**Plasmodium falciparum PF3D7_1420300 – DNL-type zinc finger protein**

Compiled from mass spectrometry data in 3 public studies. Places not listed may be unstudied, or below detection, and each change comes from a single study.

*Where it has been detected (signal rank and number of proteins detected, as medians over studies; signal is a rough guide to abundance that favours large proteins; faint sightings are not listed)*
* cultured cells — #1600 of 3500 (1 study)
* gametocytes — #2400 of 4700 (1 study)
* asexual blood stage (Plasmodium falciparum with Homo sapiens) — #3400 of 5900 (1 study)